== Oryza sativa Os01g0110400 (Acetoacetyl-coenzyme A thiolase) ==

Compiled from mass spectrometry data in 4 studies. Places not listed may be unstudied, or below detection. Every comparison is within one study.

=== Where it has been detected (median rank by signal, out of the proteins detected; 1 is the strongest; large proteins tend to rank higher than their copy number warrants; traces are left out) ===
- cultured cells: rank 990 of 1900 (1 study)
- leaf: rank 2300 of 7700 (2 studies, 2200 to 2300)
- seedling: rank 2700 of 4200 (1 study)
- seed: rank 3400 of 6000 (1 study)

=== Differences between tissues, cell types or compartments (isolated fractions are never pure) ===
- Oryza sativa | seed vs leaf | 1.9× lower (n=3)